**mpst-1 Putative thiosulfate sulfurtransferase mpst-1, Caenorhabditis elegans**

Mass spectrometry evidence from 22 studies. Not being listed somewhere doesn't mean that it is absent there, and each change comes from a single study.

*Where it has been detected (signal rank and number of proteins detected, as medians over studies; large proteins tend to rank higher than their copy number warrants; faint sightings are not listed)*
L4 larva	#1300 of 6000 (1 study)
adult worm	#760 of 1900 (1 study)
whole animal	#1300 of 4700 (4 studies, 870 to 2000)
whole organism	#1300 of 4100 (6 studies, 1200 to 1700)
young adult	#1500 of 5200 (2 studies, 1400 to 1600)
whole body	#1600 of 5200 (6 studies, 980 to 2100)
dauer larva	#1300 of 3100 (1 study)
gonad	#1200 of 2500 (1 study)
larva	#1400 of 3300 (1 study)

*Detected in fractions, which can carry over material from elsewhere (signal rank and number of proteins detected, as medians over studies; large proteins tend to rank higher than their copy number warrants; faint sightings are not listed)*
whole-animal lysate, soluble fraction	#1200 of 4000 (1 study)

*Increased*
insoluble fraction of lysate from non-synchronized hsp-17 deletion Caenorhabditis elegans heated at 37 °C | added Sip1 vs no added chaperone | 1.6× (n=4)

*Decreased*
soluble fraction of lysate from non-synchronized hsp-17 deletion Caenorhabditis elegans heated at 37 °C | added Sip1 vs no added chaperone | 1.5× (n=4)
whole adult C. elegans worms | day 5 vs day 1 of adulthood, wild type | 2× (n=4)
whole adult C. elegans worms | day 15 vs day 1 of adulthood, wild type | 2.4× (n=4)

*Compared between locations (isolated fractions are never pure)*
Caenorhabditis elegans | gonad vs intestine | 4.5× higher (n=3)